Title: N-Methylglutamic acid

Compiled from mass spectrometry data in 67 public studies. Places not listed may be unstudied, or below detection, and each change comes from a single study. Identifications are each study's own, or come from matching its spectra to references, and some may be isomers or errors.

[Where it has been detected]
blood plasma (Homo sapiens)	6 studies
urine (Homo sapiens)	6 studies
cecal contents (Mus musculus)	4 studies
liver (Mus musculus)	4 studies
feces (Homo sapiens)	3 studies
blood serum (Mus musculus)	3 studies
blood serum (Canis lupus familiaris)	2 studies
breast milk (Homo sapiens)	2 studies
blood serum (Homo sapiens)	2 studies
blood plasma (Mus musculus)	2 studies
blood plasma (Rattus norvegicus)	2 studies
eggs (Aedes albopictus)	1 study
whole animal (Aphaenogaster picea)	1 study
whole body (Apis mellifera)	1 study
uterine fluid (Bos taurus)	1 study
whole animal (Caenorhabditis elegans)	1 study
cultured cells (Cobetia sp.)	1 study
brain (Danio rerio)	1 study
eye (Danio rerio)	1 study
fin (Danio rerio)	1 study
heart (Danio rerio)	1 study
intestine (Danio rerio)	1 study
liver (Danio rerio)	1 study
muscle (Danio rerio)	1 study
blood serum (Danio rerio)	1 study
latex (Hevea brasiliensis)	1 study
pluripotent stem cells (Homo sapiens)	1 study
induced neurons (Homo sapiens)	1 study
jejunum lumen (Homo sapiens)	1 study
HOG cells (Homo sapiens)	1 study
blood (Homo sapiens)	1 study
U2OS cells (Homo sapiens)	1 study
A549 cells (Homo sapiens)	1 study
clear cell renal cell carcinoma (Homo sapiens)	1 study
kidney (Homo sapiens)	1 study
iPSC-derived forebrain neurons (Homo sapiens)	1 study
liver (Macaca fascicularis)	1 study
hepatic portal vein serum (Macaca fascicularis)	1 study
induced pluripotent stem cells (Mus musculus)	1 study
embryonic stem cells (Mus musculus)	1 study
cecal contents (Mus musculus with Clostridioides difficile)	1 study
urine (Mus musculus with Anaerostipes sp.)	1 study
urine (Mus musculus with Citrobacter portucalensis)	1 study
spleen (Mus musculus)	1 study
urine (Mus musculus)	1 study
cecal contents (Mus musculus with Eggerthella lenta)	1 study
large intestine contents (Mus musculus)	1 study
large intestine contents (Mus musculus with Eggerthella lenta)	1 study
small intestine contents (Mus musculus)	1 study
small intestine contents (Mus musculus with Eggerthella lenta)	1 study
gastrocnemius muscle (Mus musculus)	1 study
brain (Rattus norvegicus)	1 study
amniotic fluid (Rattus norvegicus)	1 study
cultured cells (Ruegeria pomeroyi)	1 study
adult female worms (Schistosoma mansoni)	1 study
blood plasma (Tamiasciurus hudsonicus)	1 study
flag leaf (Triticum aestivum)	1 study
endosperm (Zea mays)	1 study
kernel (Zea mays)	1 study
small intestine contents (microbial community with Mus musculus)	1 study
cecal contents (microbial community with Mus musculus)	1 study
stromatolite mat (microbial community)	1 study
dental plaque (microbial community with Homo sapiens)	1 study
small intestine lumen (microbial community with Homo sapiens)	1 study
stool (microbial community with Homo sapiens)	1 study
feces (microbial community with Homo sapiens)	1 study

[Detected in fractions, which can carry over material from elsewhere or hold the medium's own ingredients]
cultured cells, culture medium (Cobetia sp.)	1 study
cultured cells, culture medium (Escherichia coli)	1 study
breast milk, fat fraction (Homo sapiens)	1 study
breast milk, skim fraction (Homo sapiens)	1 study
CAR-T cells, culture medium (Homo sapiens)	1 study
HL-1 cells, culture medium (Mus musculus)	1 study

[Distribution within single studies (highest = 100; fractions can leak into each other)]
Mus musculus: cerebellum 100, cerebral cortex 74, olfactory bulb 58, hypothalamus 56, down to pons 26

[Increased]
12 days vs 0 days after inoculation, in spent medium from axenic Phaeodactylum tricornutum cultures: 2.7-fold (n=4)
homarine vs glucose as carbon source, in Cobetia sp. OBi1 cell pellets grown in minimal seawater medium: 130-fold (n=3)
glucose plus homarine vs glucose alone, in Cobetia sp. OBi1 cell pellets grown in minimal seawater medium: 4.7-fold (n=3)
homarine vs glucose as carbon source, in culture supernatant of Cobetia sp. OBi1 grown in minimal seawater medium: 110-fold (n=3)
glucose plus homarine vs glucose alone, in culture supernatant of Cobetia sp. OBi1 grown in minimal seawater medium: 2.9-fold (n=3)
glucose plus homarine vs glucose alone, in Ruegeria pomeroyi DSS-3 cells collected on filters from glucose minimal medium cultures: 4.2-fold (n=3)
homarine vs glucose, in Ruegeria pomeroyi DSS-3 cells collected on filters from glucose minimal medium cultures: 150-fold (n=3)
high temperature vs control temperature, 7 days, in flag leaves of bread wheat cultivar Sonalika: 10-fold (n=6)
6 h stretch vs no stretch, MuRF1 shRNA, in culture medium of HL-1 atrial cardiomyocyte cells transduced with MuRF1 shRNA adenovirus: 2.1-fold (n=6)
MuRF1 shRNA vs scrambled shRNA, no stretch, in culture medium of HL-1 atrial cardiomyocyte cells transduced with MuRF1 shRNA adenovirus vs culture medium of HL-1 atrial cardiomyocyte cells transduced with scrambled shRNA adenovirus: 3.3-fold (n=6)
MuRF1 shRNA vs scrambled shRNA, after 6 h stretch, in culture medium of HL-1 atrial cardiomyocyte cells transduced with MuRF1 shRNA adenovirus vs culture medium of HL-1 atrial cardiomyocyte cells transduced with scrambled shRNA adenovirus: 4.2-fold (n=6)
MuRF1 shRNA vs scrambled shRNA, after 6 h stretch and 12 h unloading, in culture medium of HL-1 atrial cardiomyocyte cells transduced with MuRF1 shRNA adenovirus vs culture medium of HL-1 atrial cardiomyocyte cells transduced with scrambled shRNA adenovirus: 8-fold (n=6)

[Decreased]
SLC25A48 knockout vs control, in serum of adult male mice fed standard chow and fasted for 4 h: 1.9-fold (n=8)
streptomycin treatment vs untreated, in cecal contents of adult C57BL/6 mice: quantified only in Cecum control (n=4)
30 h after C. difficile challenge vs before challenge, in cecal content of cefoperazone-treated adult C57BL/6 mice: 5.3-fold (n=7)
intermittent fasting vs ad libitum feeding, in wild-type mice, in liver of adult mice: 3.4-fold (n=4)